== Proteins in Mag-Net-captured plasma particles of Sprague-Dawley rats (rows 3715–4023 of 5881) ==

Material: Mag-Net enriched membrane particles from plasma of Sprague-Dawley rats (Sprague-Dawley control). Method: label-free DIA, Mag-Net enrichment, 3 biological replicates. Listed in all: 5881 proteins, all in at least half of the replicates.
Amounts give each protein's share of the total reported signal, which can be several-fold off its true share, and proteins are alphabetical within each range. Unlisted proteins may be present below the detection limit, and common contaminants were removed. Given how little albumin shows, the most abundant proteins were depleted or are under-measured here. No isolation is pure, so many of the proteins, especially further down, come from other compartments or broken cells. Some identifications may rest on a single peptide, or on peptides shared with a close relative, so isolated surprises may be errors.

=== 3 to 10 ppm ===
AABR07026797.1 (RRM domain-containing protein) [A0A8I6A2P1]; Abca3 (Phospholipid-transporting ATPase ABCA3) [A0A0G2K1Q8]; Acin1 (Apoptotic chromatin condensation inducer 1) [E9PST5]; Adamts7 (A disintegrin and metalloproteinase with thrombospondin motifs 7) [Q1EHB3]; Adgra3 (Adhesion G protein-coupled receptor A3) [A0A0G2JSU2]; Adgrg2 (Adhesion G-protein coupled receptor G2) [Q8CJ11]; Ago2 (Protein argonaute-2) [Q9QZ81]; Ahsa2 (Activator of HSP90 ATPase homolog 2) [A0A0G2K7W5]; Akt3 (RAC-gamma serine/threonine-protein kinase) [Q63484]; Aldoc (Fructose-bisphosphate aldolase C) [P09117]; Anapc4 (Anaphase-promoting complex subunit 4) [D3ZUB7]; Anapc5 (Anaphase-promoting complex subunit 5) [A1L1K3]; Ang2 (Angiogenin ribonuclease 2) [Q5GAM5]; Ankib1 (RBR-type E3 ubiquitin transferase) [D4A731]; Anxa4 (Annexin A4) [P55260]; Anxa6 (Annexin A6) [P48037]; Ap1g2 (AP-1 complex subunit gamma) [D3ZGW2]; Apbb1ip (Amyloid beta precursor protein binding family B member 1 interacting protein) [D3ZDZ1]; Apoo (MICOS complex subunit) [M0R7V3]; Arel1 (Apoptosis resistant E3 ubiquitin protein ligase 1) [D3ZVC4]; Arhgef40 (Rho guanine nucleotide exchange factor 40) [A0A0G2JZE7]; Armc1 (Armadillo repeat-containing protein 1) [B0BN83]; Asns (Asparagine synthetase [glutamine-hydrolyzing]) [P49088]; Ass1 (Argininosuccinate synthase) [P09034]; Atf6 (Cyclic AMP-dependent transcription factor ATF-6 alpha) [G3V909]; Atox1 (Copper transport protein ATOX1) [Q9WUC4].
Atp6v1c1 (V-type proton ATPase subunit C 1) [Q5FVI6]; Atp6v1f (V-type proton ATPase subunit F) [P50408]; Bach1 (BTB domain and CNC homolog 1) [D4ACD2]; Bag1 (BAG family molecular chaperone regulator 1) [B0K019]; Bche (Carboxylic ester hydrolase) [A0A8J8XQI9]; Bles03 (UPF0696 protein C11orf68 homolog) [Q566Q8]; Blnk (B-cell linker protein) [Q4KM52]; Blvrb (Biliverdin reductase B) [B5DF65]; Bpifb3 (BPI fold-containing family B member 3) [Q05701]; Btf3 (Transcription factor BTF3) [F7EZE5]; C1galt1c1 (C1GALT1-specific chaperone 1) [Q499P3]; C9orf72 (Guanine nucleotide exchange factor C9orf72 homolog) [Q66HC3]; Ccdc124 (Coiled-coil domain containing 124) [D3ZUL1]; Ccdc167 (Coiled-coil domain-containing protein 167) [A0A8I6A193]; Ccdc88a (Coiled coil domain containing 88A) [A0A8I6A5W7]; Cd36 (Platelet glycoprotein 4) [Q07969]; Celf1 (CUGBP Elav-like family member 1) [Q4QQT3]; Chmp1b2 (Similar to RIKEN cDNA 2610002M06) [G3V6A6]; Chn2 (Beta-chimaerin) [Q03070]; Chpf2 (Hexosyltransferase) [A0A8I6AI88]; Ciao2b (Cytosolic iron-sulfur assembly component 2B) [D3Z8Q7]; Clptm1l (CLPTM1-like) [D4A416]; Cnnm4 (Metal transporter CNNM4) [P0C588]; Col11a2 (Collagen type XI alpha 2 chain) [A0A0G2K069]; Commd10 (COMM domain containing 10) [Q68FS9]; Commd5 (COMM domain-containing protein 5) [Q9ERR2].
Commd9 (COMM domain containing 9) [Q3MIE7]; Crat (Carnitine O-acetyltransferase) [Q704S8]; Csn1s1 (Alpha-S1-casein) [P02661]; Csnk1e (Casein kinase 1 epsilon) [Q9JJ76]; Cst4 (Cystatin-S) [P19313]; Cstb (Cystatin-B) [P01041]; Cttnbp2nl (CTTNBP2 N-terminal like) [D4A8X8]; Ctu2 (Cytoplasmic tRNA 2-thiolation protein 2) [Q3B7U4]; Cul4a (Cullin 4A) [F7FNG5]; Cxcl5 (C-X-C motif chemokine 5) [P97885]; Dcaf11 (DDB1- and CUL4-associated factor 11) [Q5M9G8]; Dcakd (Dephospho-CoA kinase domain-containing protein) [Q6AY55]; Dcun1d1 (DCN1-like protein) [A0A8I6AI94]; Ddx39b (Spliceosome RNA helicase Ddx39b) [Q63413]; Dennd10 (DENN domain containing 10) [F1LNS2]; Dennd2d (DENN domain containing 2D) [A0A8I6ACY0]; Dhx9 (RNA helicase) [A0A8I6ABZ7]; Dnajb6 (DnaJ homolog subfamily B member 6) [Q6AYU3]; Dnajc1 (DnaJ heat shock protein family (Hsp40) member C1) [F1LVX1]; Dock10 (Dedicator of cytokinesis 10) [A0A8I6ADN8]; Dolpp1 (Dolichyldiphosphatase) [A0A0G2JUS5]; Dstyk (Dual serine/threonine and tyrosine protein kinase) [Q6XUX2]; Dtx3l (E3 ubiquitin-protein ligase) [D3Z8X6]; Dynlt3 (Dynein light chain Tctex-type 3) [F7FAB7]; Ebag9 (Receptor-binding cancer antigen expressed on SiSo cells) [Q5PQP2]; Ebp (3-beta-hydroxysteroid-Delta(8),Delta(7)-isomerase) [Q9JJ46].
Edem3 (alpha-1,2-Mannosidase) [D4AB70]; Eftud2 (116 kDa U5 small nuclear ribonucleoprotein component) [F1LM66]; Eif1 (Eukaryotic translation initiation factor 1) [A0A8I6AB39]; Eif2ak3 (Eukaryotic translation initiation factor 2-alpha kinase 3) [Q9Z1Z1]; Eif2b1 (Translation initiation factor eIF2B subunit alpha) [Q64270]; Eif2b2 (Translation initiation factor eIF2B subunit beta) [Q62818]; Eif2d (Eukaryotic translation initiation factor 2D) [Q5PPG7]; Eln (Elastin) [Q99372]; Elp6 (Elongator complex protein 6) [B2RYG8]; Emb (Embigin) [O88775]; Eml6 (EMAP like 6) [D3ZQR6]; ENSRNOG00000062915 (Ig-like domain-containing protein) [A0A8I6A938]; ENSRNOG00000065156 (Ig-like domain-containing protein) [A0A8I5ZPC5]; ENSRNOG00000068279 (Ig-like domain-containing protein) [D3ZWD9]; ENSRNOG00000068648 (Ig-like domain-containing protein) [A0A8I5ZSF8]; ENSRNOG00000069260 (Cytosol aminopeptidase domain-containing protein) [A0A8I6B0E2]; ENSRNOG00000069655 (Glyceraldehyde 3-phosphate dehydrogenase NAD(P) binding domain-containing protein) [A0A8I6AD02]; ENSRNOG00000070729 (Ig-like domain-containing protein) [A0A8I6A6W7]; ENSRNOG00000071163 (Ig-like domain-containing protein) [F1M663]; Exog (Exo/endonuclease G) [D3ZTW9]; Extl3 (Exostosin-like glycosyltransferase 3) [Q9JMA8]; Faah (Fatty-acid amide hydrolase 1) [P97612]; Fam53b (Family with sequence similarity 53, member B) [D3Z8Z2]; Fam78a (Family with sequence similarity 78, member A) [D3ZW92]; Farp2 (FERM, ARH/RhoGEF and pleckstrin domain protein 2) [D3ZFK8]; Fat2 (Protocadherin Fat 2) [O88277].
Fbxl20 (F-box/LRR-repeat protein 20) [Q9QZH7]; Fbxw2 (F-box/WD repeat-containing protein 2) [B2RZ17]; Fgd3 (FYVE, RhoGEF and PH domain containing 3) [A0A8I6AL39]; Fhip1b (FHF complex subunit HOOK-interacting protein 1B) [Q66H54]; Fndc3a (Fibronectin type III domain containing 3a) [A0A8I5ZVT2]; Frmd6 (FERM domain-containing protein 6) [Q8VII0]; Fsd2 (Fibronectin type III and SPRY domain containing 2) [D4ADN6]; Fxn (Frataxin, mitochondrial) [D3ZYW7]; Gcc2 (GRIP and coiled-coil domain-containing protein 2) [D3ZZL9]; Ggh (Gamma-glutamyl hydrolase) [Q62867]; Gh1 (Somatotropin) [P01244]; Glmn (Glomulin, FKBP associated protein) [D3ZKQ3]; Glrx2 (Glutaredoxin-2, mitochondrial) [Q6AXW1]; Gnpat (Dihydroxyacetone phosphate acyltransferase) [Q9ES71]; Gnpda2 (Glucosamine-6-phosphate isomerase) [B5DEZ6]; Golph3 (Golgi phosphoprotein 3) [Q9ERE4]; Golph3l (Golgi phosphoprotein 3-like) [Q66H74]; Gpr107 (Protein GPR107) [D3ZWZ9]; Gskip (GSK3B-interacting protein) [Q5PPI3]; Gtpbp6 (GTP binding protein 6 (putative)) [A0A8I5ZU18]; Hacd3 (Very-long-chain (3R)-3-hydroxyacyl-CoA dehydratase) [D4ABI7]; Hadh (Hydroxyacyl-coenzyme A dehydrogenase, mitochondrial) [Q9WVK7]; Haus6 (Family with sequence similarity 29, member A) [A0A0G2K4Y6]; Hebp2 (Heme binding protein 2) [D3ZHC4]; Hint1 (Adenosine 5'-monophosphoramidase HINT1) [P62959]; Hnrnph1 (Heterogeneous nuclear ribonucleoprotein H) [Q8VHV7].
Hs3st3b1 (Sulfotransferase) [D3ZTA9]; Hsdl2 (Hydroxysteroid dehydrogenase-like protein 2) [Q4V8F9]; Hsp90aa1-ps16 (Similar to heat shock protein 1, alpha) [A0A8I5ZQP6]; Hyi (Putative hydroxypyruvate isomerase) [F1LZJ4]; Igf1r (Insulin-like growth factor 1 receptor) [P24062]; Il22ra2 (Interleukin-22 receptor subunit alpha-2) [Q7TNI4]; Il6st (Interleukin-6 receptor subunit beta) [P40190]; Ilf2 (Interleukin enhancer-binding factor 2) [Q7TP98]; Impact (Protein IMPACT) [Q5GFD9]; Insr (Insulin receptor) [P15127]; Isyna1 (Inositol-3-phosphate synthase 1) [Q6AYK3]; Itga11 (Integrin subunit alpha 11) [F1LUU1]; Itih5 (Inter-alpha-trypsin inhibitor heavy chain 5) [A0A8I5ZZF0]; Itm2c (Integral membrane protein 2C) [Q5PQL7]; Jam3 (Junctional adhesion molecule C) [Q68FQ2]; Kdelr1 (ER lumen protein-retaining receptor 1) [Q569A6]; Kdm3b (Lysine-specific demethylase) [A0A8I5ZXX2]; Kidins220 (Kinase D-interacting substrate of 220 kDa) [Q9EQG6]; Lamtor3 (Ragulator complex protein LAMTOR3) [Q5U204]; Large1 (LARGE xylosyl- and glucuronyltransferase 1) [A0A0G2K618]; Larp4b (La ribonucleoprotein 4B) [D3ZF45]; Letmd1 (LETM1 domain containing 1) [G3V996]; Llgl2 (LLGL scribble cell polarity complex component 2) [A0A8I5Y153]; Lmbrd1 (Lysosomal cobalamin transport escort protein LMBD1) [Q6AZ61]; Lmbrd2 (LMBR1 domain containing 2) [D3ZUP8]; LOC100360095 (Urinary protein 1-like) [D3ZIF6].
LOC100360940 (Direct IAP-binding protein with low pI) [D4A7Z5]; LOC100361052 (Ig-like domain-containing protein) [F1M3Y4]; LOC685203 (Small membrane A-kinase anchor protein) [D3ZBW5]; Lonp2 (Lon protease homolog 2, peroxisomal) [Q3MIB4]; Lrrc4b (Leucine-rich repeat-containing protein 4B) [P0CC10]; Lrrc7 (Leucine-rich repeat-containing protein 7) [P70587]; Lsm12 (LSM12 homolog) [A0A8I6GM11]; Lsm8 (U6 snRNA-associated Sm-like protein LSm8) [B2RZB6]; Lxn (Latexin) [Q64361]; Lyrm4 (LYR motif containing 4) [D3ZYM7]; Manbal (Mannosidase beta like) [Q5BJY8]; Map3k4 (Mitogen activated protein kinase kinase kinase 4) [A0A8I5ZUS1]; Mbp (Myelin basic protein) [P02688]; Mcc (MCC regulator of WNT signaling pathway) [A0A0G2K098]; Mcee (Methylmalonyl CoA epimerase) [A0A8I5YC26]; Mettl26 (Methyltransferase-like 26) [Q497C3]; Mgat4b (Alpha-1,3-mannosyl-glycoprotein 4-beta-N-acetylglucosaminyltransferase B) [B2GV39]; Mix23 (Protein MIX23) [D4A305]; Mlst8 (Target of rapamycin complex subunit LST8) [Q9Z2K5]; Mmgt1 (ER membrane protein complex subunit 5) [B5DF51]; Mrpl20 (Mitochondrial ribosomal protein L20) [B2GV62]; Mrpl22 (Large ribosomal subunit protein uL22m) [P0C2C0]; Mrpl9 (Large ribosomal subunit protein bL9m) [Q641X9]; Mrps23 (Mitochondrial ribosomal protein S23) [D3ZIN7]; Mt-atp6 (ATP synthase F(0) complex subunit a) [P05504]; Muc13 (Mucin-13) [P97881].
Mvk (Mevalonate kinase) [P17256]; Myd88 (Myeloid differentiation primary response protein MyD88) [Q6Y1S1]; Mydgf (Myeloid-derived growth factor) [A0A8I5ZTQ0]; Naa25 (N-alpha-acetyltransferase 25, NatB auxiliary subunit) [Q6QI44]; Ndrg3 (Protein NDRG3) [Q6AYR2]; Nfs1 (Cysteine desulfurase) [Q99P39]; Nkiras2 (NFKB inhibitor interacting Ras-like 2) [D3ZCK2]; Np4 (Defensin alpha 4) [Q62714]; Ntpcr (Nucleoside-triphosphatase, cancer-related) [A0A8I6GIM3]; Nudcd1 (NudC domain-containing protein 1) [B5DFD1]; Nufip2 (Nuclear FMR1 interacting protein 2) [A0A8I5ZQZ1]; Olfm1 (Noelin) [Q62609]; Pafah2 (Platelet-activating factor acetylhydrolase 2, cytoplasmic) [P83006]; Parp16 (Protein mono-ADP-ribosyltransferase PARP16) [Q5U2Q4]; Pcm1 (Pericentriolar material 1) [G3V7E6]; Pcnx3 (Pecanex-like protein) [D3ZSQ1]; Pdk3 (Protein-serine/threonine kinase) [B5DFI9]; Pdpk1 (3-phosphoinositide-dependent protein kinase 1) [O55173]; Pea15 (Astrocytic phosphoprotein PEA-15) [Q5U318]; Pef1 (Peflin) [Q641Z8]; Pex11b (Peroxisomal biogenesis factor 11 beta) [F7FA09]; Pfkfb2 (6-phosphofructo-2-kinase/fructose-2,6-bisphosphatase 2) [Q9JJH5]; Pgm1 (Phosphoglucomutase-1) [P38652]; Phactr4 (Phosphatase and actin regulator 4) [A0A8I6AJP4]; Pick1 (PRKCA-binding protein) [Q9EP80]; Pigx (GPI alpha-1,4-mannosyltransferase I, stabilizing subunit) [Q60GF7].
Pip4k2c (Phosphatidylinositol 5-phosphate 4-kinase type-2 gamma) [O88370]; Pklr (Pyruvate kinase PKLR) [P12928]; Pla2g12b (Phospholipase A2, group XIIB) [M0RCI5]; Pla2g15 (Lysosomal phospholipase A and acyltransferase) [Q675A5]; Plekho1 (Pleckstrin homology domain-containing family O member 1) [Q5BJM5]; Pofut2 (GDP-fucose protein O-fucosyltransferase 2) [D3ZUN5]; Prep (Prolyl endopeptidase) [O70196]; Prss23 (Serine protease 23) [Q6AY61]; Psph (Phosphoserine phosphatase) [Q5M819]; Pter (N-acetyltaurine hydrolase) [Q63530]; Ptp4a2 (Protein tyrosine phosphatase type IVA 2) [Q6P9X4]; Qng1 (Queuosine salvage protein) [F7FM32]; Rab5if (RAB5 interacting factor) [Q5FVK9]; Rab9b (RAB9B, member RAS oncogene family) [D3ZP15]; Ralgapa2 (Ral GTPase-activating protein subunit alpha-2) [P86411]; Rasa2 (Ras GTPase-activating protein 2) [Q63713]; Rdx (Radixin) [Q5PQK5]; Rffl (E3 ubiquitin-protein ligase rififylin) [Q8CIN9]; RGD1308601 (RIKEN cDNA 8030462N17 gene) [D4A3X1]; RGD1560069 (Similar to ribosomal protein L27) [D4A7W3]; Rictor (RPTOR independent companion of MTOR, complex 2) [A0A8I5ZNG4]; Rnase4 (Ribonuclease 4) [O55004]; Rnf170 (E3 ubiquitin-protein ligase RNF170) [A0A8I5ZKY1]; Rpl23a (Large ribosomal subunit protein uL23) [P62752]; Rpl31 (Large ribosomal subunit protein eL31) [P62902]; Rpl36 (Large ribosomal subunit protein eL36) [P39032].
Rras2 (RAS related 2) [Q5BJU0]; Sbds (Ribosome maturation protein SBDS) [Q5RK30]; Sec14l2 (SEC14-like protein 2) [Q99MS0]; Sec24d (SEC24 homolog D, COPII coat complex component) [G3V9S9]; Selenoo (Selenoprotein O) [A0A0G2K1N9]; Serinc1 (Serine incorporator 1) [Q7TNK0]; Sez6l2 (Seizure related 6 homolog like 2) [A0A8I5ZQG6]; Sf3b2 (Splicing factor 3b, subunit 2) [A0A8I6A8Y6]; Sft2d3 (Vesicle transport protein) [D3ZV26]; Sh3bp5l (SH3 domain-binding protein 5) [B2GUX8]; Shmt1 (Serine hydroxymethyltransferase) [A0A8I5ZKU9]; Siae (Sialate O-acetylesterase) [P82450]; Slc25a42 (Mitochondrial coenzyme A transporter SLC25A42) [P0C546]; Slc35d3 (Solute carrier family 35, member D3) [D4A5L7]; Slc39a11 (Zinc transporter ZIP11) [Q6P6S2]; Snrnp200 (U5 small nuclear ribonucleoprotein 200 kDa helicase) [F1LNJ2]; Snx12 (PX domain-containing protein) [A0A096MKE2]; Sorl1 (Sortilin-related receptor) [P0DSP1]; Spns1 (Protein spinster homolog 1) [Q2YDU8]; Spr (Sepiapterin reductase) [P18297]; Srp54 (Signal recognition particle subunit SRP54) [Q6AYB5]; Srsf1 (Serine/arginine-rich splicing factor 1) [D4A9L2]; St3gal4 (CMP-N-acetylneuraminate-beta-galactosamide-alpha-2,3-sialyltransferase 4) [P61131]; Stard3nl (STARD3 N-terminal like) [A0A8I6AB58]; Stk38 (Serine/threonine kinase 38) [A0A8I5ZLY4]; Stk39 (STE20/SPS1-related proline-alanine-rich protein kinase) [O88506].
Strada (STE20-related kinase adapter protein alpha) [Q7TNZ6]; Sts (Steryl-sulfatase) [P15589]; Sub1 (Activated RNA polymerase II transcriptional coactivator p15) [Q63396]; Syngr1 (Synaptogyrin-1) [Q62876]; Synj2bp (Synaptojanin-2-binding protein) [Q9WVJ4]; Tank (TRAF family member-associated NFKB activator) [A0A0G2K130]; Tars2 (Threonine--tRNA ligase, mitochondrial) [Q68FW7]; Tbc1d20 (TBC1 domain family, member 20) [Q6AXR1]; Tbc1d5 (TBC1 domain family, member 5) [A0A0G2K712]; Tcf25 (Ribosome quality control complex subunit TCF25) [A0A8I6ASZ5]; Tecpr2 (Tectonin beta-propeller repeat containing 2) [D4A6U4]; Tiprl (TIP41-like protein) [A2VCX1]; Tkfc (Triokinase/FMN cyclase) [Q4KLZ6]; Tle3 (Transducin-like enhancer protein 3) [Q9JIT3]; Tmem109 (Voltage-gated monoatomic cation channel TMEM109) [Q6AYQ4]; Tmem19 (Transmembrane protein 19) [Q6P726]; Tmem223 (Transmembrane protein 223) [D4AC93]; Tmem59 (Transmembrane protein 59) [D3ZTP3]; Tmem63a (Transmembrane protein 63a) [A0A0G2JVY4]; Tor1aip2 (Torsin-1A-interacting protein 2) [Q6P752]; Treml2 (Triggering receptor expressed on myeloid cells-like 2) [D3ZF32]; Tubgcp2 (Gamma-tubulin complex component) [B2RYP8]; Tusc3 (Tumor suppressor candidate 3) [Q6AY49]; Txlna (Taxilin alpha) [B2GV14]; Tyro3 (Tyrosine-protein kinase receptor TYRO3) [P55146]; Ubac1 (Ubiquitin-associated domain-containing protein 1) [Q5XIR9].
Ubap1 (Ubiquitin-associated protein 1) [Q5XIS7]; Ube2k (E2 ubiquitin-conjugating enzyme) [A0A8I6A356]; Ubxn6 (UBX domain protein 6) [A0A0G2K012]; Ugcg (Ceramide glucosyltransferase) [Q9R0E0]; Ugt2b1 (UDP-glucuronosyltransferase 2B1) [P09875]; Umod (Uromodulin) [P27590]; Uqcc1 (Ubiquinol-cytochrome c reductase complex assembly factor 1) [Q32Q54]; Use1 (Vesicle transport protein USE1) [A0A8I6A1D9]; Usp19 (Ubiquitin carboxyl-terminal hydrolase 19) [Q6J1Y9]; Vmp1 (Vacuole membrane protein 1) [Q91ZQ0]; Vps25 (Vacuolar protein-sorting-associated protein 25) [P0C0A1]; Vps37a (VPS37A subunit of ESCRT-I) [Q4V794]; Wasl (Actin nucleation-promoting factor WASL) [O08816]; Wdfy4 (WDFY family member 4) [D4A748]; Wdr20 (WD repeat domain 20) [A0A0G2K2B7]; Wdtc1 (WD and tetratricopeptide repeats 1) [D4A7Z0]; Xk (Endoplasmic reticulum membrane adapter protein XK) [Q5GH61]; Xpo7 (Exportin 7) [A0A0G2JWA3]; Ybx3 (Y-box-binding protein 3) [Q62764]; Zdhhc3 (Palmitoyltransferase ZDHHC3) [Q2TGK3]; Zswim8 (Zinc finger, SWIM-type containing 8) [A0A8I6B124]; Zwilch (Protein zwilch) [D3ZG58]; Zyg11b (Zyg-11 family member B, cell cycle regulator) [F1M8P2].